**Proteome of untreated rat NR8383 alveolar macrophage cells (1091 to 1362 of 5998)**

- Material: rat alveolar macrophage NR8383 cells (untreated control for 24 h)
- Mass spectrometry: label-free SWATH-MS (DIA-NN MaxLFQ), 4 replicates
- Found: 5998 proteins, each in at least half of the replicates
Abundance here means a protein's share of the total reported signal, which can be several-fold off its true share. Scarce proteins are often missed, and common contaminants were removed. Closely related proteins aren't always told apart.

rank	gene	protein	amount (ppm)
1091	Dynll1	Dynein light chain 1, cytoplasmic	170
1092	ENSRNOG00000064024	THIF-type NAD/FAD binding fold domain-containing protein	170
1093	Gys1	Glycogen [starch] synthase, muscle	170
1094	Slc25a1	Tricarboxylate transport protein, mitochondrial	170
1095	Washc5	WASH complex subunit 5	160
1096	Hexb	Beta-hexosaminidase subunit beta	160
1097	Nceh1	Neutral cholesterol ester hydrolase 1	160
1098	Creld2	Protein disulfide isomerase Creld2	160
1099	Rps26	Small ribosomal subunit protein eS26	160
1100	Rtcb	RNA-splicing ligase RtcB homolog	160
1101	Nfkb2	Nuclear factor kappa B subunit 2	160
1102	Ddx1	ATP-dependent RNA helicase DDX1	160
1103	Dnajb11	DnaJ homolog subfamily B member 11	160
1104	Igf2bp2	Insulin-like growth factor 2 mRNA binding protein 2	160
1105	Btf3l4	Transcription factor BTF3	160
1106	Ube2k	E2 ubiquitin-conjugating enzyme	160
1107	Grn	Progranulin	160
1108	Pgm3	Phosphoacetylglucosamine mutase	160
1109	Akr1c12	Aldo-keto reductase family 1, member C12	160
1110	Cab39	Calcium binding protein 39	160
1111	Srm	Spermidine synthase	160
1112	Dusp11	RNA/RNP complex-1-interacting phosphatase	160
1113	Dennd4c	DENN domain containing 4C	160
1114	Ak4	Adenylate kinase 4, mitochondrial	160
1115	Aarsd1	Alanyl-tRNA editing protein Aarsd1	160
1116	Acad11	Acyl-CoA dehydrogenase family member 11	160
1117	Manba	Beta-mannosidase	160
1118	Tmem192	Transmembrane protein 192	160
1119	Pygb	Glycogen phosphorylase, brain form	160
1120	Tmed7	Transmembrane emp24 domain-containing protein 7	160
1121	Abhd14b	Putative protein-lysine deacylase ABHD14B	160
1122	U2af1	U2 small nuclear RNA auxiliary factor 1	160
1123	Tbcb	Tubulin folding cofactor B	160
1124	Sf3b1	Splicing factor 3b, subunit 1	160
1125	Adgre5	Adhesion G protein-coupled receptor E5	160
1126	Papss1	3'-phosphoadenosine 5'-phosphosulfate synthase 1	160
1127	Dnm1l	Dynamin-1-like protein	160
1128	Cnot1	CCR4-NOT transcription complex, subunit 1	160
1129	Celf2	CUGBP Elav-like family member 2	160
1130	Snx3	Sorting nexin-3	160
1131	Sap18	Histone deacetylase complex subunit SAP18	160
1132	Vps36	Vacuolar protein-sorting-associated protein 36	160
1133	Pdcd6	Programmed cell death protein 6	160
1134	Pebp1	Phosphatidylethanolamine-binding protein 1	160
1135	Nckap1l	NCK associated protein 1 like	160
1136	Ap3s1	Adaptor related protein complex 3 subunit sigma 1	160
1137	Macf1	Microtubule-actin cross-linking factor 1	160
1138	S100a4	Protein S100-A4	160
1139	Aga	N(4)-(Beta-N-acetylglucosaminyl)-L-asparaginase	160
1140	Epb41l2	Erythrocyte membrane protein band 4.1-like 2	160
1141	Sf3a1	Splicing factor 3a, subunit 1	160
1142	Plek	Pleckstrin	160
1143	Pcna	Proliferating cell nuclear antigen	160
1144	Itpr2	Inositol 1,4,5-trisphosphate-gated calcium channel ITPR2	160
1145	Necap2	Adaptin ear-binding coat-associated protein 2	160
1146	Dbt	Dihydrolipoamide acetyltransferase component of pyruvate dehydrogenase complex	160
1147	Fuca1	Tissue alpha-L-fucosidase	160
1148	Gmppb	GDP-mannose pyrophosphorylase B	160
1149	Xdh	Xanthine dehydrogenase/oxidase	160
1150	AABR07032457.1	60S ribosomal protein L21	160
1151	Enoph1	Enolase-phosphatase E1	160
1152	Sec61a1	Protein transport protein Sec61 subunit alpha isoform 1	160
1153	Ap1g1	AP-1 complex subunit gamma	160
1154	Nln	Neurolysin, mitochondrial	160
1155	Vamp3	Vesicle-associated membrane protein 3	160
1156	Gorasp2	Golgi reassembly-stacking protein 2	160
1157	Gmps	GMP synthase [glutamine-hydrolyzing]	160
1158	Vps11	Vacuolar protein sorting-associated protein 11 homolog	160
1159	Tmx3	Thioredoxin-related transmembrane protein 3	150
1160	Ufc1	Ubiquitin-fold modifier-conjugating enzyme 1	150
1161	Ugt2b7	UDP-glucuronosyltransferase 2B7	150
1162	Rbp2	Retinol-binding protein 2	150
1163	Cdk12	Cyclin-dependent kinase 12	150
1164	Ghitm	Growth hormone-inducible transmembrane protein	150
1165	Ubap2l	Ubiquitin associated protein 2-like	150
1166	Snx5	Sorting nexin-5	150
1167	Nedd8	Ubiquitin-like protein NEDD8	150
1168	Nolc1	Nucleolar and coiled-body phosphoprotein 1	150
1169	Ddx21	Nucleolar RNA helicase 2	150
1170	Hgs	Hepatocyte growth factor-regulated tyrosine kinase substrate	150
1171	Lmnb2	Lamin B2	150
1172	Opa1	Dynamin-like GTPase OPA1, mitochondrial	150
1173	Letm1	Mitochondrial proton/calcium exchanger protein	150
1174	Fubp1	Far upstream element-binding protein 1	150
1175	Tnfaip8l2	Tumor necrosis factor alpha-induced protein 8-like protein 2	150
1176	Chmp3	Charged multivesicular body protein 3	150
1177	Aldh3b1	Aldehyde dehydrogenase family 3 member B1	150
1178	Sbds	Ribosome maturation protein SBDS	150
1179	Sgta	Small glutamine-rich tetratricopeptide repeat-containing protein alpha	150
1180	Cr1l	Complement component receptor 1-like protein	150
1181	Glo1	Lactoylglutathione lyase	150
1182	Glb1	Beta-galactosidase	150
1183	Actg2	Actin, gamma-enteric smooth muscle	150
1184	Uggt1	UDP-glucose:glycoprotein glucosyltransferase 1	150
1185	Ssbp1	Single-stranded DNA-binding protein, mitochondrial	150
1186	Rps24	Small ribosomal subunit protein eS24	150
1187	Ncf1	Neutrophil cytosolic factor 1	150
1188	Esd	S-formylglutathione hydrolase	150
1189	Dpysl4	Dihydropyrimidinase-related protein 4	150
1190	Casp6	Caspase-6	150
1191	Oxsr1	Serine/threonine-protein kinase OSR1	150
1192	Arl6ip1	ADP-ribosylation factor like GTPase 6 interacting protein 1	150
1193	Aimp2	Aminoacyl tRNA synthase complex-interacting multifunctional protein 2	150
1194	Nipsnap2	Glioblastoma amplified sequence	150
1195	Elmo1	Engulfment and cell motility 1	150
1196	Ap3m1	AP-3 complex subunit mu-1	150
1197	Arih1	RBR-type E3 ubiquitin transferase	150
1198	Rps25	Small ribosomal subunit protein eS25	150
1199	Cc2d1b	Coiled-coil and C2 domain-containing protein 1B	150
1200	Was	Wiskott-Aldrich syndrome	150
1201	Ddx6	DEAD-box helicase 6	150
1202	Sf1	Splicing factor 1	150
1203	Atp6v1d	V-type proton ATPase subunit D	150
1204	Mnda	Interferon activated gene 204	150
1205	Thrap3	Thyroid hormone receptor-associated protein 3	150
1206	Arhgap17	Rho GTPase-activating protein 17	150
1207	Optn	Optineurin	150
1208	Vps25	Vacuolar protein-sorting-associated protein 25	150
1209	Cdc37	Hsp90 co-chaperone Cdc37	150
1210	Rock2	Rho-associated protein kinase 2	150
1211	Tpd52	Tumor protein D52	150
1212	Srbd1	S1 RNA binding domain 1	150
1213	Dhrs1	Dehydrogenase/reductase 1	150
1214	Txndc5	protein disulfide-isomerase	150
1215	Rtraf	RNA transcription, translation and transport factor protein	150
1216	Kif5b	Kinesin-1 heavy chain	150
1217	Cybc1	Cytochrome b-245 chaperone 1	150
1218	Fahd1	Oxaloacetate tautomerase FAHD1, mitochondrial	150
1219	App	Amyloid-beta precursor protein	150
1220	Gfpt1	Glutamine--fructose-6-phosphate aminotransferase [isomerizing] 1	150
1221	Lbr	Delta(14)-sterol reductase LBR	150
1222	Pin1	Peptidylprolyl cis/trans isomerase, NIMA-interacting 1	150
1223	Stk24	Serine/threonine-protein kinase 24	150
1224	Acsf2	Medium-chain acyl-CoA ligase ACSF2, mitochondrial	150
1225	Bag6	Large proline-rich protein BAG6	150
1226	Fam111a	FAM111 trypsin like peptidase A	150
1227	Clint1	Clathrin interactor 1	140
1228	Ap3d1	Adaptor related protein complex 3 subunit delta 1	140
1229	Galm	Galactose mutarotase	140
1230	Ptrh2	aminoacyl-tRNA hydrolase	140
1231	Stxbp2	Syntaxin-binding protein 2	140
1232	P2rx4	P2X purinoceptor 4	140
1233	Slc25a20	Mitochondrial carnitine/acylcarnitine carrier protein	140
1234	Mical1	[F-actin]-monooxygenase MICAL1	140
1235	Atxn2l	Ataxin 2-like	140
1236	Mrtfb	Myocardin related transcription factor B	140
1237	Me1	NADP-dependent malic enzyme	140
1238	Dgkz	Diacylglycerol kinase zeta	140
1239	Eci2	Enoyl-CoA delta isomerase 2	140
1240	Acy1a	Aminoacylase-1A	140
1241	Tom1	Target of myb1 membrane trafficking protein	140
1242	Rps6ka1	Ribosomal protein S6 kinase alpha-1	140
1243	Hs1bp3	HCLS1 binding protein 3	140
1244	Eftud2	116 kDa U5 small nuclear ribonucleoprotein component	140
1245	Numa1	Nuclear mitotic apparatus protein 1	140
1246	Dnaja1	DnaJ homolog subfamily A member 1	140
1247	Vps4b	vesicle-fusing ATPase	140
1248	Arfip1	Arfaptin-1	140
1249	Rbbp4	RB binding protein 4, chromatin remodeling factor	140
1250	Sptbn1	Spectrin beta chain	140
1251	Srrm2	Serine/arginine repetitive matrix 2	140
1252	Matr3	Matrin-3	140
1253	Phc3	Polyhomeotic homolog 3	140
1254	Lims1	LIM and senescent cell antigen-like-containing domain protein	140
1255	Rpl37a	Large ribosomal subunit protein eL43	140
1256	Clec2d11	C-type lectin domain family 2 member D11	140
1257	Ndufs1	NADH-ubiquinone oxidoreductase 75 kDa subunit, mitochondrial	140
1258	Pdlim7	PDZ and LIM domain protein 7	140
1259	Rpl32	Large ribosomal subunit protein eL32	140
1260	Galk2	N-acetylgalactosamine kinase	140
1261	Skp1	S-phase kinase-associated protein 1	140
1262	Cyb5r3	NADH-cytochrome b5 reductase 3	140
1263	Sec22b	Vesicle-trafficking protein SEC22b	140
1264	Rpl26	Large ribosomal subunit protein uL24	140
1265	Cept1	Choline/ethanolaminephosphotransferase 1	140
1266	Raf1	RAF proto-oncogene serine/threonine-protein kinase	140
1267	Vav1	Proto-oncogene vav	140
1268	Npl	N-acetylneuraminate lyase	140
1269	Dpm1	Dolichol-phosphate mannosyltransferase subunit 1	140
1270	Sec13	Protein SEC13 homolog	140
1271	Mat2b	Methionine adenosyltransferase 2 subunit beta	140
1272	Prpsap1	Phosphoribosyl pyrophosphate synthase-associated protein 1	140
1273	Mcm5	DNA replication licensing factor MCM5	140
1274	Uchl3	Ubiquitin carboxyl-terminal hydrolase isozyme L3	140
1275	Sumo1	Small ubiquitin-related modifier 1	140
1276	Trim25	Tripartite motif-containing 25	140
1277	Naxe	NAD(P)H-hydrate epimerase	140
1278	Cpne2	Copine 2	140
1279	Ufd1	Ubiquitin recognition factor in ER-associated degradation protein 1	140
1280	Pip4k2a	Phosphatidylinositol 5-phosphate 4-kinase type-2 alpha	140
1281	Nomo1	Nodal modulator 1	140
1282	Ddx19b	RNA helicase	140
1283	Emp3	Epithelial membrane protein 3	140
1284	Hcfc1	Host cell factor 1	140
1285	Coq8b	Atypical kinase COQ8B, mitochondrial	140
1286	Mapk3	Mitogen-activated protein kinase 3	140
1287	Akr7a2	Aflatoxin B1 aldehyde reductase member 2	140
1288	Ppil1	Peptidyl-prolyl cis-trans isomerase	140
1289	Glg1	Golgi apparatus protein 1	140
1290	Fkbp15	peptidylprolyl isomerase	140
1291	Nr3c1	Glucocorticoid receptor	140
1292	Sptan1	Spectrin alpha chain, non-erythrocytic 1	140
1293	Hspa1l	Heat shock 70 kDa protein 1-like	140
1294	Qki	KH domain-containing RNA-binding protein QKI	130
1295	Thop1	Thimet oligopeptidase	130
1296	Ppp3ca	Protein phosphatase 3 catalytic subunit alpha	130
1297	Rps15	Small ribosomal subunit protein uS19	130
1298	Abcf1	ATP-binding cassette sub-family F member 1	130
1299	Golgb1	Golgin B1	130
1300	Mrpl12	Mitochondrial ribosomal protein L12	130
1301	Ccdc47	PAT complex subunit CCDC47	130
1302	Tpp2	Tripeptidyl-peptidase 2	130
1303	Rbm39	RNA binding motif protein 39	130
1304	Hip1	Huntingtin interacting protein 1	130
1305	Gpd1l1	Glycerol-3-phosphate dehydrogenase	130
1306	Sfxn3	Sideroflexin-3	130
1307	Gnas	Guanine nucleotide-binding protein G(s) subunit alpha isoforms XLas	130
1308	Mcm3	DNA replication licensing factor MCM3	130
1309	Syap1	Synapse associated protein 1	130
1310	Upp1	Uridine phosphorylase	130
1311	Napa	Alpha-soluble NSF attachment protein	130
1312	Copz1	Coatomer subunit zeta	130
1313	RT1-DMa	RT1 class II, locus DMa	130
1314	Cpt2	Carnitine O-palmitoyltransferase 2, mitochondrial	130
1315	Uqcrfs1	Cytochrome b-c1 complex subunit Rieske, mitochondrial	130
1316	Itm2b	Integral membrane protein 2B	130
1317	Prps1	Ribose-phosphate pyrophosphokinase 1	130
1318	Sec23a	Protein transport protein SEC23	130
1319	Samd9l1	Sterile alpha motif domain-containing protein 9-like	130
1320	Ppm1g	Protein phosphatase 1G	130
1321	Evi2b	Ecotropic viral integration site 2B	130
1322	Cyrib	CYFIP related Rac1 interactor B	130
1323	Tbxas1	Thromboxane-A synthase	130
1324	Spr	Sepiapterin reductase	130
1325	Clec7a	C-type lectin domain containing 7A	130
1326	Fkbp8	Peptidyl-prolyl cis-trans isomerase FKBP8	130
1327	Sec11a	Signal peptidase complex catalytic subunit SEC11A	130
1328	Arhgap25	Rho GTPase activating protein 25	130
1329	Snrpa1	Small nuclear ribonucleoprotein polypeptide A'	130
1330	Acadvl	Very long-chain specific acyl-CoA dehydrogenase, mitochondrial	130
1331	Agfg1	Arf-GAP domain and FG repeat-containing protein 1	130
1332	Ubqln1	Ubiquilin-1	130
1333	Shmt1	Serine hydroxymethyltransferase	130
1334	Acot2	Acyl-coenzyme A thioesterase 2, mitochondrial	130
1335	Cpne3	Copine 3	130
1336	Ccar2	Cell cycle and apoptosis regulator 2	130
1337	Gmfb	Glia maturation factor beta	130
1338	Gbp2	Guanylate-binding protein 2	130
1339	Ilf2	Interleukin enhancer-binding factor 2	130
1340	B0BNC9	Quinone oxidoreductase-like protein 2	130
1341	Preb	Guanine nucleotide-exchange factor SEC12	130
1342	Lnpk	Endoplasmic reticulum junction formation protein lunapark	130
1343	Ilk	Scaffold protein ILK	130
1344	Stx12	Syntaxin-12	130
1345	Fam120a	Family with sequence similarity 120A	130
1346	Ifi47	Interferon gamma inducible protein 47	130
1347	Puf60	Poly(U)-binding-splicing factor PUF60	130
1348	Lsm2	LSM2 homolog, U6 small nuclear RNA and mRNA degradation associated	130
1349	Crk	Adapter molecule crk	130
1350	Osbp	Oxysterol-binding protein	130
1351	Sgsh	N-sulfoglucosamine sulfohydrolase	130
1352	Capn1	Calpain-1 catalytic subunit	130
1353	Crlf3	Cytokine receptor-like factor 3	130
1354	Pfas	phosphoribosylformylglycinamidine synthase	130
1355	Apip	Methylthioribulose-1-phosphate dehydratase	130
1356	Prkar1a	cAMP-dependent protein kinase type I-alpha regulatory subunit	130
1357	Abcf2	ATP binding cassette subfamily F member 2	130
1358	Tbc1d23	TBC1 domain family member 23	130
1359	Luc7l2	LUC7-like 2 pre-mRNA splicing factor	130
1360	Pdlim4	PDZ and LIM domain protein 4	130
1361	Zmpste24	CAAX prenyl protease	130
1362	Sh3kbp1	SH3 domain-containing kinase-binding protein 1	130